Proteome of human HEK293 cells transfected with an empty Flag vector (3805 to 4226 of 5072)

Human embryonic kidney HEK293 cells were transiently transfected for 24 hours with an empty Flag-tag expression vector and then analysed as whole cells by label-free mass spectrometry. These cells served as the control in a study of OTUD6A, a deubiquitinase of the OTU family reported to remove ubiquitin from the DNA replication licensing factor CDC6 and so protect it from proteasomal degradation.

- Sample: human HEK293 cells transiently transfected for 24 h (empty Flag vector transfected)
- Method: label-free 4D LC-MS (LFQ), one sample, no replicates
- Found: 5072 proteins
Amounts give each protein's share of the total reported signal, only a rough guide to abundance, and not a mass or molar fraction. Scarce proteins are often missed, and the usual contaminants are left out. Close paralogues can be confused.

Rank,Gene name,Protein name,Share (ppm)
3805,PLBD2,Putative phospholipase B-like 2,25
3806,BCKDHB,"2-oxoisovalerate dehydrogenase subunit beta, mitochondrial",25
3807,CDC25C,M-phase inducer phosphatase 3,25
3808,NUCB1,Nucleobindin-1,25
3809,SLC35B1,Solute carrier family 35 member B1,25
3810,NUDT4/NUDT4B,Diphosphoinositol polyphosphate phosphohydrolase 2,25
3811,SLC35E1,Solute carrier family 35 member E1,25
3812,INCENP,Inner centromere protein,25
3813,MEN1,Menin,25
3814,MAEA,E3 ubiquitin-protein transferase MAEA,25
3815,MECP2,Methyl-CpG-binding protein 2,25
3816,ADA,Adenosine deaminase,25
3817,SNIP1,Smad nuclear-interacting protein 1,25
3818,PIP4K2B,Phosphatidylinositol 5-phosphate 4-kinase type-2 beta,25
3819,SLC5A6,Sodium-dependent multivitamin transporter,25
3820,FOXK1,Forkhead box protein K1,25
3821,GATC,"Glutamyl-tRNA(Gln) amidotransferase subunit C, mitochondrial",25
3822,PUM2,Pumilio homolog 2,25
3823,CDK6,Cyclin-dependent kinase 6,25
3824,MTOR,Serine/threonine-protein kinase mTOR,25
3825,CTSL,Procathepsin L,25
3826,NDE1,Nuclear distribution protein nudE homolog 1,24
3827,PPFIBP1,Liprin-beta-1,24
3828,RAB31,Ras-related protein Rab-31,24
3829,KIF21B,Kinesin-like protein KIF21B,24
3830,NSMCE4A,Non-structural maintenance of chromosomes element 4 homolog A,24
3831,WDR54,WD repeat-containing protein 54,24
3832,ECD,Protein ecdysoneless homolog,24
3833,RING1,E3 ubiquitin-protein ligase RING1,24
3834,GSN,Gelsolin,24
3835,LONRF2,LON peptidase N-terminal domain and RING finger protein 2,24
3836,DHTKD1,2-oxoadipate dehydrogenase complex component E1,24
3837,MTRR,Methionine synthase reductase,24
3838,URB2,Unhealthy ribosome biogenesis protein 2 homolog,24
3839,HMBS,Porphobilinogen deaminase,24
3840,DNAJC13,DnaJ homolog subfamily C member 13,24
3841,CCDC59,Thyroid transcription factor 1-associated protein 26,24
3842,GPR107,Protein GPR107,24
3843,IKBKB,Inhibitor of nuclear factor kappa-B kinase subunit beta,24
3844,PANX1,Pannexin-1,24
3845,BAD,Bcl2-associated agonist of cell death,24
3846,VIRMA,Protein virilizer homolog,24
3847,ANLN,Anillin,24
3848,CASP6,Caspase-6,24
3849,AAGAB,Alpha- and gamma-adaptin-binding protein p34,24
3850,METTL16,RNA N(6)-adenosine-methyltransferase METTL16,24
3851,TTI1,TELO2-interacting protein 1 homolog,24
3852,LGALSL,Galectin-related protein,24
3853,KLHDC4,Kelch domain-containing protein 4,24
3854,WIZ,Protein Wiz,24
3855,PTPRS,Receptor-type tyrosine-protein phosphatase S,24
3856,CDKAL1,Threonylcarbamoyladenosine tRNA methylthiotransferase,24
3857,TAF6L,TAF6-like RNA polymerase II p300/CBP-associated factor-associated factor 65 kDa subunit 6L,24
3858,ZNHIT6,Box C/D snoRNA protein 1,24
3859,DTNBP1,Dysbindin,24
3860,KTI12,Protein KTI12 homolog,24
3861,IQCB1,IQ calmodulin-binding motif-containing protein 1,24
3862,TMF1,TATA element modulatory factor,24
3863,DPH2,2-(3-amino-3-carboxypropyl)histidine synthase subunit 2,24
3864,WASH3P/WASH2P/WASHC1/…,Putative WAS protein family homolog 3,24
3865,FLAD1,FAD synthase,24
3866,PDE6D,"Retinal rod rhodopsin-sensitive cGMP 3',5'-cyclic phosphodiesterase subunit delta",24
3867,ABR,Active breakpoint cluster region-related protein,24
3868,SHPK,Sedoheptulokinase,24
3869,SH3BGRL2,SH3 domain-binding glutamic acid-rich-like protein 2,24
3870,NIBAN1,Protein Niban 1,23
3871,LRCH2,Leucine-rich repeat and calponin homology domain-containing protein 2,23
3872,POLR3D,DNA-directed RNA polymerase III subunit RPC4,23
3873,CCDC51,Mitochondrial potassium channel,23
3874,MSTO1,Protein misato homolog 1,23
3875,LMAN2L,VIP36-like protein,23
3876,GK/GK3,Glycerol kinase,23
3877,BSDC1,BSD domain-containing protein 1,23
3878,CCNH,Cyclin-H,23
3879,HARS2,"Histidine--tRNA ligase, mitochondrial",23
3880,ANAPC5,Anaphase-promoting complex subunit 5,23
3881,SFSWAP,"Splicing factor, suppressor of white-apricot homolog",23
3882,SEC11C,Signal peptidase complex catalytic subunit SEC11C,23
3883,NAA40,N-alpha-acetyltransferase 40,23
3884,HEMK2,Methyltransferase HEMK2,23
3885,POLR3B,DNA-directed RNA polymerase III subunit RPC2,23
3886,PARD6B,Partitioning defective 6 homolog beta,23
3887,KLHL22,Kelch-like protein 22,23
3888,PCF11,Pre-mRNA cleavage complex 2 protein Pcf11,23
3889,EDIL3,EGF-like repeat and discoidin I-like domain-containing protein 3,23
3890,CDK7,Cyclin-dependent kinase 7,23
3891,UXT,Protein UXT,23
3892,PIGU,GPI-anchor transamidase component PIGU,23
3893,BOLA1,BolA-like protein 1,23
3894,STX16,Syntaxin-16,23
3895,GTF2H2C/GTF2H2,General transcription factor IIH subunit 2-like protein,23
3896,RDH13,Retinol dehydrogenase 13,23
3897,PCK2,"Phosphoenolpyruvate carboxykinase [GTP], mitochondrial",23
3898,ZFP91,E3 ubiquitin-protein ligase ZFP91,23
3899,RBM19,Probable RNA-binding protein 19,23
3900,THYN1,Thymocyte nuclear protein 1,23
3901,PIR,Pirin,23
3902,SBNO1,Protein strawberry notch homolog 1,23
3903,RPAP1,RNA polymerase II-associated protein 1,23
3904,ZNF830,Zinc finger protein 830,23
3905,P3H3,Prolyl 3-hydroxylase 3,23
3906,RFLNB,Refilin-B,23
3907,NEK9,Serine/threonine-protein kinase Nek9,23
3908,PLEKHA5,Pleckstrin homology domain-containing family A member 5,23
3909,SPARC,SPARC,23
3910,MED16,Mediator of RNA polymerase II transcription subunit 16,23
3911,TRRAP,Transformation/transcription domain-associated protein,23
3912,GPD1L,Glycerol-3-phosphate dehydrogenase 1-like protein,23
3913,NFKBIB,NF-kappa-B inhibitor beta,23
3914,TFAP4,Transcription factor AP-4,23
3915,ZFAND1,AN1-type zinc finger protein 1,23
3916,MIOS,GATOR2 complex protein MIOS,23
3917,ACAD11,Acyl-CoA dehydrogenase family member 11,23
3918,DHX34,Probable ATP-dependent RNA helicase DHX34,23
3919,MKRN2,E3 ubiquitin-protein ligase makorin-2,23
3920,SLC25A15,Mitochondrial ornithine transporter 1,23
3921,PTP4A2,Protein tyrosine phosphatase type IVA 2,23
3922,DIAPH2,Protein diaphanous homolog 2,23
3923,SMC1B,Structural maintenance of chromosomes protein 1B,23
3924,PRKCD,Protein kinase C delta type,23
3925,VPS18,Vacuolar protein sorting-associated protein 18 homolog,23
3926,DST,Dystonin,23
3927,TFB2M,"Dimethyladenosine transferase 2, mitochondrial",23
3928,NUP42,Nucleoporin NUP42,23
3929,CFDP1,Craniofacial development protein 1,23
3930,TAMM41,"Phosphatidate cytidylyltransferase, mitochondrial",23
3931,JAK1,Tyrosine-protein kinase JAK1,23
3932,FKBP14,Peptidyl-prolyl cis-trans isomerase FKBP14,23
3933,CIP2A,Protein CIP2A,23
3934,TMEM201,Transmembrane protein 201,23
3935,OTUD5,OTU domain-containing protein 5,23
3936,DDX51,ATP-dependent RNA helicase DDX51,23
3937,ASCC2,Activating signal cointegrator 1 complex subunit 2,23
3938,MED31,Mediator of RNA polymerase II transcription subunit 31,23
3939,CDKN2AIPNL,CDKN2AIP N-terminal-like protein,23
3940,NT5DC2,5'-nucleotidase domain-containing protein 2,23
3941,MVK,Mevalonate kinase,23
3942,ZNF330,Zinc finger protein 330,23
3943,ANKRD28,Serine/threonine-protein phosphatase 6 regulatory ankyrin repeat subunit A,23
3944,RABIF,Guanine nucleotide exchange factor MSS4,22
3945,HINT3,Adenosine 5'-monophosphoramidase HINT3,22
3946,RBM12B,RNA-binding protein 12B,22
3947,RASA1,Ras GTPase-activating protein 1,22
3948,TMEM9B,Transmembrane protein 9B,22
3949,BTAF1,TATA-binding protein-associated factor 172,22
3950,SMIM12,Small integral membrane protein 12,22
3951,LAPTM4B,Lysosomal-associated transmembrane protein 4B,22
3952,L3HYPDH,Trans-3-hydroxy-L-proline dehydratase,22
3953,MORF4L2,Mortality factor 4-like protein 2,22
3954,DNAJB4,DnaJ homolog subfamily B member 4,22
3955,SRXN1,Sulfiredoxin-1,22
3956,PEX3,Peroxisomal biogenesis factor 3,22
3957,GATB,"Glutamyl-tRNA(Gln) amidotransferase subunit B, mitochondrial",22
3958,PHC2,Polyhomeotic-like protein 2,22
3959,TLK2,Serine/threonine-protein kinase tousled-like 2,22
3960,MRC2,C-type mannose receptor 2,22
3961,IRF3,Interferon regulatory factor 3,22
3962,SLU7,Pre-mRNA-splicing factor SLU7,22
3963,ENPP4,Bis(5'-adenosyl)-triphosphatase ENPP4,22
3964,RRP36,Ribosomal RNA processing protein 36 homolog,22
3965,ZWINT,Outer kinetochore KNL1 complex subunit ZWINT,22
3966,PRPF39,Pre-mRNA-processing factor 39,22
3967,UBL7,Ubiquitin-like protein 7,22
3968,ANAPC2,Anaphase-promoting complex subunit 2,22
3969,TIMM22,Mitochondrial import inner membrane translocase subunit Tim22,22
3970,SDE2,Splicing regulator SDE2,22
3971,COMMD6,COMM domain-containing protein 6,22
3972,CRCP,DNA-directed RNA polymerase III subunit RPC9,22
3973,BAG5,BAG family molecular chaperone regulator 5,22
3974,MRPL17,Large ribosomal subunit protein bL17m,22
3975,HEATR6,HEAT repeat-containing protein 6,22
3976,CMTR1,Cap-specific mRNA (nucleoside-2'-O-)-methyltransferase 1,22
3977,GGPS1,Geranylgeranyl pyrophosphate synthase,22
3978,YRDC,Threonylcarbamoyl-AMP synthase,22
3979,MINPP1,Multiple inositol polyphosphate phosphatase 1,22
3980,STRIP1,Striatin-interacting protein 1,22
3981,GNPAT,Dihydroxyacetone phosphate acyltransferase,22
3982,ACSS1,"Acetyl-coenzyme A synthetase 2-like, mitochondrial",22
3983,DMAC1,Distal membrane-arm assembly complex protein 1,22
3984,MED28,Mediator of RNA polymerase II transcription subunit 28,22
3985,CARNMT1,Carnosine N-methyltransferase,22
3986,KIF20B,Kinesin-like protein KIF20B,22
3987,USP36,Ubiquitin carboxyl-terminal hydrolase 36,22
3988,KATNA1,Katanin p60 ATPase-containing subunit A1,22
3989,GNL3L,Guanine nucleotide-binding protein-like 3-like protein,22
3990,INPP1,Inositol polyphosphate 1-phosphatase,22
3991,THEM4,Acyl-coenzyme A thioesterase THEM4,22
3992,SPRYD4,SPRY domain-containing protein 4,22
3993,WDR44,WD repeat-containing protein 44,22
3994,SPATS2,Spermatogenesis-associated serine-rich protein 2,22
3995,SLC30A1,Proton-coupled zinc antiporter SLC30A1,22
3996,BAG4,BAG family molecular chaperone regulator 4,22
3997,TRAPPC5,Trafficking protein particle complex subunit 5,22
3998,CTTNBP2NL,CTTNBP2 N-terminal-like protein,22
3999,C8orf82,UPF0598 protein C8orf82,22
4000,PTK2,Focal adhesion kinase 1,22
4001,GOLGA3,Golgin subfamily A member 3,22
4002,MED24,Mediator of RNA polymerase II transcription subunit 24,22
4003,ERO1B,ERO1-like protein beta,22
4004,VPS16,Vacuolar protein sorting-associated protein 16 homolog,22
4005,RIPOR1,Rho family-interacting cell polarization regulator 1,22
4006,CDC42EP1,Cdc42 effector protein 1,22
4007,RAB24,Ras-related protein Rab-24,22
4008,ERBIN,Erbin,22
4009,MTMR12,Myotubularin-related protein 12,22
4010,GRK2,Beta-adrenergic receptor kinase 1,22
4011,FDX1,"Adrenodoxin, mitochondrial",22
4012,WFS1,Wolframin,22
4013,ERICH5,Glutamate-rich protein 5,22
4014,PRKAA2,5'-AMP-activated protein kinase catalytic subunit alpha-2,22
4015,CBLL1,E3 ubiquitin-protein ligase Hakai,22
4016,MT-ND5,NADH-ubiquinone oxidoreductase chain 5,22
4017,TRMT5,tRNA (guanine(37)-N(1))-methyltransferase,21
4018,STRN4,Striatin-4,21
4019,CETN3,Centrin-3,21
4020,ORC5,Origin recognition complex subunit 5,21
4021,FAS,Tumor necrosis factor receptor superfamily member 6,21
4022,SLC39A10,Zinc transporter ZIP10,21
4023,POLR3E,DNA-directed RNA polymerase III subunit RPC5,21
4024,TAOK1,Serine/threonine-protein kinase TAO1,21
4025,OTUD4,OTU domain-containing protein 4,21
4026,NDUFA11,NADH dehydrogenase [ubiquinone] 1 alpha subcomplex subunit 11,21
4027,SELENBP1,Methanethiol oxidase,21
4028,CHMP7,Charged multivesicular body protein 7,21
4029,DOCK1,Dedicator of cytokinesis protein 1,21
4030,CASC3,Protein CASC3,21
4031,TTC5,Tetratricopeptide repeat protein 5,21
4032,RBMXL1,"RNA binding motif protein, X-linked-like-1",21
4033,DDR2,Discoidin domain-containing receptor 2,21
4034,GABPB1,GA-binding protein subunit beta-1,21
4035,HAUS5,HAUS augmin-like complex subunit 5,21
4036,TMT1B,Thiol S-methyltransferase TMT1B,21
4037,BORCS7,BLOC-1-related complex subunit 7,21
4038,BIRC5,Baculoviral IAP repeat-containing protein 5,21
4039,COG4,Conserved oligomeric Golgi complex subunit 4,21
4040,NF2,Merlin,21
4041,RNF169,E3 ubiquitin-protein ligase RNF169,21
4042,ABHD14B,Putative protein-lysine deacylase ABHD14B,21
4043,CTU2,Cytoplasmic tRNA 2-thiolation protein 2,21
4044,SPAG5,Sperm-associated antigen 5,21
4045,FBXL12,F-box/LRR-repeat protein 12,21
4046,COG7,Conserved oligomeric Golgi complex subunit 7,21
4047,GOLM1,Golgi membrane protein 1,21
4048,ANAPC10,Anaphase-promoting complex subunit 10,21
4049,STXBP2,Syntaxin-binding protein 2,21
4050,RAD23A,UV excision repair protein RAD23 homolog A,21
4051,KATNAL1,Katanin p60 ATPase-containing subunit A-like 1,21
4052,SHCBP1,SHC SH2 domain-binding protein 1,21
4053,FTSJ1,tRNA (cytidine(32)/guanosine(34)-2'-O)-methyltransferase,21
4054,DAXX,Death domain-associated protein 6,21
4055,TIMELESS,Protein timeless homolog,21
4056,WASHC4,WASH complex subunit 4,21
4057,GTSE1,G2 and S phase-expressed protein 1,21
4058,CNOT7,CCR4-NOT transcription complex subunit 7,21
4059,TPD52L1,Tumor protein D53,21
4060,RFT1,Man(5)GlcNAc(2)-PP-dolichol translocation protein RFT1,21
4061,ARID3A,AT-rich interactive domain-containing protein 3A,21
4062,HLCS,Biotin--protein ligase,21
4063,PEX11B,Peroxisomal membrane protein 11B,21
4064,SVIL,Supervillin,21
4065,RPP14,Ribonuclease P protein subunit p14,21
4066,ABT1,Activator of basal transcription 1,21
4067,ZC3H13,Zinc finger CCCH domain-containing protein 13,21
4068,OSBPL3,Oxysterol-binding protein-related protein 3,21
4069,WLS,Protein wntless homolog,21
4070,ZGPAT,Zinc finger CCCH-type with G patch domain-containing protein,21
4071,HERC4,Probable E3 ubiquitin-protein ligase HERC4,21
4072,TARS3,"Threonine--tRNA ligase 2, cytoplasmic",21
4073,CDC45,Cell division control protein 45 homolog,21
4074,KDM2A,Lysine-specific demethylase 2A,21
4075,TAX1BP1,Tax1-binding protein 1,21
4076,NCK2,Cytoplasmic protein NCK2,21
4077,HDHD3,Haloacid dehalogenase-like hydrolase domain-containing protein 3,21
4078,PHF14,PHD finger protein 14,21
4079,CDK16,Cyclin-dependent kinase 16,21
4080,ENSA,Alpha-endosulfine,21
4081,CCDC137,Coiled-coil domain-containing protein 137,21
4082,VPS53,Vacuolar protein sorting-associated protein 53 homolog,20
4083,ROCK1,Rho-associated protein kinase 1,20
4084,RASSF7,Ras association domain-containing protein 7,20
4085,FAM234A,Protein FAM234A,20
4086,TARS2,"Threonine--tRNA ligase, mitochondrial",20
4087,SETDB1,Histone-lysine N-methyltransferase SETDB1,20
4088,NOTCH2,Neurogenic locus notch homolog protein 2,20
4089,AIDA,"Axin interactor, dorsalization-associated protein",20
4090,MIER1,Mesoderm induction early response protein 1,20
4091,MT-ND4,NADH-ubiquinone oxidoreductase chain 4,20
4092,LRWD1,Leucine-rich repeat and WD repeat-containing protein 1,20
4093,OCC1,Overexpressed in colon carcinoma 1 protein,20
4094,RNF13,E3 ubiquitin-protein ligase RNF13,20
4095,MMTAG2,Multiple myeloma tumor-associated protein 2,20
4096,SH3BP1/BARGIN,SH3 domain-binding protein 1,20
4097,SEC14L1,SEC14-like protein 1,20
4098,DNAJC17,DnaJ homolog subfamily C member 17,20
4099,ATP6AP2,Renin receptor,20
4100,CORO1A,Coronin-1A,20
4101,AGO2,Protein argonaute-2,20
4102,PANK4,4'-phosphopantetheine phosphatase,20
4103,VPS52,Vacuolar protein sorting-associated protein 52 homolog,20
4104,ETHE1,"Persulfide dioxygenase ETHE1, mitochondrial",20
4105,NUB1,NEDD8 ultimate buster 1,20
4106,ANK3,Ankyrin-3,20
4107,RABGGTA,Geranylgeranyl transferase type-2 subunit alpha,20
4108,ETFDH,"Electron transfer flavoprotein-ubiquinone oxidoreductase, mitochondrial",20
4109,DICER1,Endoribonuclease Dicer,20
4110,TFDP1,Transcription factor Dp-1,20
4111,ACOT8,Acyl-coenzyme A thioesterase 8,20
4112,STXBP4,Syntaxin-binding protein 4,20
4113,FIBP,Acidic fibroblast growth factor intracellular-binding protein,20
4114,FNDC3A,Fibronectin type-III domain-containing protein 3A,20
4115,TMEM161A,Transmembrane protein 161A,20
4116,GTF2E2,Transcription initiation factor IIE subunit beta,20
4117,ERCC1,DNA excision repair protein ERCC-1,20
4118,ATPAF2,ATP synthase mitochondrial F1 complex assembly factor 2,20
4119,FRYL,Protein furry homolog-like,20
4120,ERAP1,Endoplasmic reticulum aminopeptidase 1,20
4121,CHKA,Choline kinase alpha,20
4122,INTS13,Integrator complex subunit 13,20
4123,TERF2IP,Telomeric repeat-binding factor 2-interacting protein 1,20
4124,PPT2,Lysosomal thioesterase PPT2,20
4125,FAM76B,Protein FAM76B,20
4126,ORC6,Origin recognition complex subunit 6,20
4127,LRRFIP2,Leucine-rich repeat flightless-interacting protein 2,20
4128,ATP2B4,Plasma membrane calcium-transporting ATPase 4,20
4129,ZNF280C,Zinc finger protein 280C,20
4130,TMUB1,Transmembrane and ubiquitin-like domain-containing protein 1,20
4131,SPOUT1,28S rRNA (uridine-N(3))-methyltransferase,20
4132,CC2D1B,Coiled-coil and C2 domain-containing protein 1B,20
4133,MEPCE,7SK snRNA methylphosphate capping enzyme,20
4134,ACAP2,"Arf-GAP with coiled-coil, ANK repeat and PH domain-containing protein 2",20
4135,PHKA1,"Phosphorylase b kinase regulatory subunit alpha, skeletal muscle isoform",20
4136,XRCC3,DNA repair protein XRCC3,20
4137,ELMOD2,ELMO domain-containing protein 2,20
4138,POLRMT,"DNA-directed RNA polymerase, mitochondrial",20
4139,HECTD3,E3 ubiquitin-protein ligase HECTD3,20
4140,MFSD5,Molybdate-anion transporter,20
4141,CTH,Cystathionine gamma-lyase,20
4142,SMC5,Structural maintenance of chromosomes protein 5,20
4143,ERCC2,General transcription and DNA repair factor IIH helicase subunit XPD,20
4144,RHOT1,Mitochondrial Rho GTPase 1,20
4145,BEND3,BEN domain-containing protein 3,20
4146,PRKAR2B,cAMP-dependent protein kinase type II-beta regulatory subunit,20
4147,SP3,Transcription factor Sp3,20
4148,TMEM160,Transmembrane protein 160,19
4149,SH3GL2,Endophilin-A1,19
4150,MINDY3,Ubiquitin carboxyl-terminal hydrolase MINDY-3,19
4151,ANKMY2,Ankyrin repeat and MYND domain-containing protein 2,19
4152,RABEPK,Rab9 effector protein with kelch motifs,19
4153,HMGXB4,HMG domain-containing protein 4,19
4154,ZBTB33,Transcriptional regulator Kaiso,19
4155,DCAF1,DDB1- and CUL4-associated factor 1,19
4156,ELMO2,Engulfment and cell motility protein 2,19
4157,PAXBP1,PAX3- and PAX7-binding protein 1,19
4158,NR3C1,Glucocorticoid receptor,19
4159,STAU2,Double-stranded RNA-binding protein Staufen homolog 2,19
4160,TOE1,Target of EGR1 protein 1,19
4161,DPY19L1,Protein C-mannosyl-transferase DPY19L1,19
4162,CTNNAL1,Alpha-catulin,19
4163,RBMX2,"RNA-binding motif protein, X-linked 2",19
4164,TIMM10B,Mitochondrial import inner membrane translocase subunit Tim10 B,19
4165,AFF4,AF4/FMR2 family member 4,19
4166,KLHL9/KLHL13,Kelch-like protein 9,19
4167,STING1,Stimulator of interferon genes protein,19
4168,SLC25A12,"Electrogenic aspartate/glutamate antiporter SLC25A12, mitochondrial",19
4169,ASB6,Ankyrin repeat and SOCS box protein 6,19
4170,MTR,Methionine synthase,19
4171,ZNF593,Zinc finger protein 593,19
4172,CRABP2,Cellular retinoic acid-binding protein 2,19
4173,XPO4,Exportin-4,19
4174,TSPYL1,Testis-specific Y-encoded-like protein 1,19
4175,ACSS2,"Acetyl-coenzyme A synthetase, cytoplasmic",19
4176,GAMT,Guanidinoacetate N-methyltransferase,19
4177,MFN1,Mitofusin-1,19
4178,MFAP3,Microfibril-associated glycoprotein 3,19
4179,TASOR,Protein TASOR,19
4180,MGRN1,E3 ubiquitin-protein ligase MGRN1,19
4181,CLCN5,H(+)/Cl(-) exchange transporter 5,19
4182,LENG8,Leukocyte receptor cluster member 8,19
4183,DIAPH3,Protein diaphanous homolog 3,19
4184,PIAS2,E3 SUMO-protein ligase PIAS2,19
4185,BCOR,BCL-6 corepressor,19
4186,ATXN3,Ataxin-3,19
4187,UTP11,Probable U3 small nucleolar RNA-associated protein 11,19
4188,SUPT7L,STAGA complex 65 subunit gamma,19
4189,NSRP1,Nuclear speckle splicing regulatory protein 1,19
4190,PI4KA,Phosphatidylinositol 4-kinase alpha,19
4191,GPAT4,Glycerol-3-phosphate acyltransferase 4,19
4192,GTF2H1,General transcription factor IIH subunit 1,19
4193,MED8,Mediator of RNA polymerase II transcription subunit 8,19
4194,RMND5A,E3 ubiquitin-protein transferase RMND5A,19
4195,TSC2,Tuberin,19
4196,GPATCH8,G patch domain-containing protein 8,19
4197,CHTF18,Chromosome transmission fidelity protein 18 homolog,19
4198,KIF3B,Kinesin-like protein KIF3B,19
4199,PCGF6,Polycomb group RING finger protein 6,19
4200,UBE3C,Ubiquitin-protein ligase E3C,19
4201,WASHC2C,WASH complex subunit 2C,19
4202,DPH1,2-(3-amino-3-carboxypropyl)histidine synthase subunit 1,19
4203,FOXO3/FOXO3B,Forkhead box protein O3,19
4204,INPP5F,Phosphatidylinositide phosphatase SAC2,19
4205,SPAG1,Sperm-associated antigen 1,19
4206,COL18A1,Collagen alpha-1(XVIII) chain,19
4207,MED1,Mediator of RNA polymerase II transcription subunit 1,19
4208,SIN3B,Paired amphipathic helix protein Sin3b,19
4209,MAP7D3,MAP7 domain-containing protein 3,19
4210,SESN2,Sestrin-2,19
4211,RAB23,Ras-related protein Rab-23,19
4212,LNPK,Endoplasmic reticulum junction formation protein lunapark,19
4213,MTG1,Mitochondrial ribosome-associated GTPase 1,19
4214,ALG2,"Alpha-1,3/1,6-mannosyltransferase ALG2",18
4215,RPTOR,Regulatory-associated protein of mTOR,18
4216,RRM2B,Ribonucleoside-diphosphate reductase subunit M2 B,18
4217,NEMF,Ribosome quality control complex subunit NEMF,18
4218,MAP7D2,MAP7 domain-containing protein 2,18
4219,COMMD3,COMM domain-containing protein 3,18
4220,SH2D4A,SH2 domain-containing protein 4A,18
4221,PHF3,PHD finger protein 3,18
4222,SMG9,Nonsense-mediated mRNA decay factor SMG9,18
4223,MIA2/CTAGE6/CTAGE15,Melanoma inhibitory activity protein 2,18
4224,TBC1D10B,TBC1 domain family member 10B,18
4225,PALD1,Paladin,18
4226,ZC3H7B,Zinc finger CCCH domain-containing protein 7B,18